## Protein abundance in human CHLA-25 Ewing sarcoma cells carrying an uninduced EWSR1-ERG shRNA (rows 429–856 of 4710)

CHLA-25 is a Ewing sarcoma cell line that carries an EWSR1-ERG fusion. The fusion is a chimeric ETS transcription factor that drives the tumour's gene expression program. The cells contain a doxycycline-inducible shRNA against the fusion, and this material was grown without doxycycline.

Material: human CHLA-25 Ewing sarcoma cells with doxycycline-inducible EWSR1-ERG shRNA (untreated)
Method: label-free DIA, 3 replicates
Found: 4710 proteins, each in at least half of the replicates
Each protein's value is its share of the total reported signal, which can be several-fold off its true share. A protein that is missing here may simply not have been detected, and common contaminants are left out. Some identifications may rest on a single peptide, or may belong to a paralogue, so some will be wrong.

gene	amount (ppm)
STRAP	440
EIF6	440
FUS	430
UBA2	430
RPL17	430
PSMC6	430
RPL30	430
RPL27	430
IDH1	430
RANGAP1	430
GCN1	430
HNRNPH1	430
EFTUD2	430
FDFT1	430
LRRC47	420
GNB1	420
CYB5B	420
PSAT1	420
MYO1C	420
RPL15	420
EIF3D	420
DOCK8	420
ACTR3	420
RNGTT	420
HPS3	420
PKP4	410
TXNRD1	410
VPS35	410
NXF1	410
RBBP7	410
DDOST	410
CRMP1	410
USP14	410
SCRIB	410
BLTP3A	410
RBM46	410
RPL27A	400
OLA1	400
TTN	400
GTF2I	400
AIFM1	400
HMGB3	400
TFRC	400
ANP32B	400
COPB2	400
PSMA6	400
FDPS	400
ATP2A2	390
SCCPDH	390
MARCKSL1	390
RPL10	390
CDK1	390
ANP32A	390
PSMA5	390
RIPOR1	390
UTRN	390
TTLL12	390
EFNB1	390
CALU	390
BASP1	390
RBBP4	390
GFPT1	390
MACROH2A1	390
SNRPA	390
DEPDC5	380
BCAP31	380
UGGT1	380
EIF4H	380
SYNE1	380
SRRM2	370
MOGS	370
VAT1	370
SAE1	370
RPL19	370
CAV1	370
PSME1	370
SAC3D1	370
UBE2I	370
NOL11	370
WARS1	370
PRDX5	370
EIF3G	370
TXNL1	360
LAP3	360
TPM3	360
TAGLN2	360
NUP50	360
CSRP1	360
GLO1	360
RPS20	360
SRRT	360
SKP1	360
PSMC5	360
PRKCB	360
ELP3	360
RPL18A	360
PREX1	350
ACTN1	350
PSMD8	350
FBL	350
ESYT1	350
PSMB1	350
FEN1	350
RPL31	350
DYNC2H1	350
MARCKS	350
BTF3	350
TARDBP	350
WDR1	340
EIF2S1	340
LMNB2	340
PNP	340
SNRNP70	340
DDX6	340
GSTM2	340
ANP32E	340
TRAPPC12	340
ADH5	340
EIF3E	340
TUBA8	330
PSMB4	330
DBR1	330
PRMT1	330
SMC1A	330
PRMT5	330
EIF4G2	330
RCC2	330
PABPC1	330
CDC5L	330
EIF3I	330
ABCE1	330
TOP1	330
HDLBP	330
LONP1	320
GSR	320
NCF2	320
H3C1	320
MKI67	320
EIF3L	320
AHNAK	320
GKAP1	320
RPL13A	320
SORBS2	320
CKAP5	320
SRSF7	320
SLC20A2	320
IDH2	310
HCFC1	310
NOP56	310
UQCRC1	310
TPR	310
COPG1	310
PSMD13	310
EIF4A3	310
SET	310
EWSR1	310
TSN	310
DGAT1	310
SGTB	310
EZR	310
NAA15	310
HSPA2	310
PSMA4	310
AKAP9	310
RBM3	310
RPL35	300
CYRIA	300
PSMD11	300
MMS22L	300
PFKM	300
AHSA1	300
STOML2	300
SARS1	300
EIF3F	300
HNRNPH2	300
SAR1A	300
HK1	300
USO1	300
SRM	300
PAFAH1B3	300
RBM12	300
UAP1	300
EIF2S2	300
GSTM4	290
ZFYVE19	290
NUDT21	290
OTUB1	290
ACAT2	290
DPP3	290
CDC42	290
CAT	290
HADHB	290
PLCB4	290
RALY	290
SEPTIN9	290
GSS	290
PRDX4	290
RPS10	290
PGM2L1	280
CTTN	280
ERP29	280
ALDOC	280
NUP93	280
CEP350	280
PPHLN1	280
ABHD6	280
NOLC1	280
DDX46	280
AKR1B1	280
OTUD4	280
NPEPPS	280
ASNS	280
ACAA2	280
MAN2C1	280
MSH2	270
GSTM3	270
HNRNPH3	270
USP7	270
DHCR24	270
BUB3	270
HMGCS1	270
TMPO	270
ARSA	270
TXN	270
H3-3A	270
API5	270
NAXE	270
DCLK1	270
ALDH7A1	270
PDHB	270
RBM14	270
UBN1	270
NNT	270
TARS1	270
ZMYND8	270
ETFB	270
DYNC1I2	260
PSMB2	260
TPT1	260
IDE	260
LRRC59	260
LRP1	260
RPLP0	260
GFM1	260
RPL28	260
ELAVL1	260
TUBA4A	260
LASP1	260
IMMT	260
NUTF2	260
HOXC10	260
CARS2	260
PTMS	260
PYGB	250
NOP58	250
EIF4B	250
BSG	250
RPL24	250
RPL21	250
ADSL	250
TCF25	250
PGAM4	250
CTNNA1	250
PCLO	250
RCC1	250
YME1L1	250
ARL3	250
TP53BP1	250
CRIP2	250
NAMPT	250
AK3	250
ARFGAP2	250
ARPC2	250
LMAN2	250
TRIM4	250
LARP1	250
DIAPH1	250
SUGT1	250
MAT2B	250
ZC3H15	240
PSMD12	240
AIMP2	240
ATXN2L	240
ETFA	240
AP2B1	240
TPD52	240
APMAP	240
ARHGEF1	240
CCDC93	240
TPP2	240
ACAT1	240
RPL36	240
PSMA3	240
GSTO1	240
ANXA11	240
AIMP1	240
KPNA2	240
MAP1B	240
NME1	240
ATM	240
CLIP2	240
RAB18	240
DNAJA1	240
SLC25A3	240
SEC31A	240
NAP1L4	240
XRN2	240
EIF3H	230
MSH6	230
XPO7	230
TCOF1	230
DYNLL1	230
SNRPE	230
EIF3M	230
SMC4	230
SEPTIN7	230
PDHA1	230
SMS	230
ACADVL	230
RPL32	230
SRSF3	230
CKAP4	230
SNRPA1	230
HPRT1	230
MAPK1	230
PSMA7	230
SEC24C	230
GET3	230
BAZ1B	220
SF3A3	220
DCTN2	220
NSDHL	220
RBM8A	220
TPM4	220
RNPEP	220
AMPD2	220
C3	220
ATP6V1A	220
EMC1	220
TFG	220
RPL35A	220
FAU	220
UPF1	220
HNRNPAB	220
NAE1	220
ACTR1A	220
ANXA7	220
CDC37	220
HSD17B4	220
PUS7	220
EIF5B	220
ITGB2	220
ATP6V1B2	220
PSMB5	220
ARCN1	220
IDI1	220
PSMD4	220
DPYSL4	220
DCTN1	220
ATP5F1C	220
NSFL1C	220
GBF1	220
ECHS1	210
DLST	210
PAPSS1	210
MAGED2	210
GINS1	210
PCM1	210
KMT2D	210
ELP1	210
PITPNB	210
RBM39	210
RPL29	210
MDN1	210
ADAR	210
TRA2B	210
SPART	210
HSPE1	210
CPT1A	210
RPA1	210
H3C15	210
ERAL1	210
PAFAH1B2	210
BTF3L4	210
NIN	210
MBD3	210
IPO9	210
DDX39A	210
EIF3J	210
EIF4G3	210
CRKL	210
ETF1	210
PSMD6	210
U2SURP	200
BOP1	200
XPOT	200
PSIP1	200
DAZAP1	200
PMVK	200
NUP133	200
COL14A1	200
CORO1B	200
APRT	200
DSTN	200
PAK2	200
SYPL1	200
POR	200
PSPC1	200
RAB21	200
SF1	200
APOE	200
ERP44	200
UTS2	190
EDC4	190
RPS24	190
RAB5C	190
FECH	190
VPS26A	190
RALGPS2	190
RAB35	190
SSR1	190
PLAA	190
GNAI2	190
VPS29	190
AP1B1	190
DDX3X	190
COL15A1	190
VBP1	190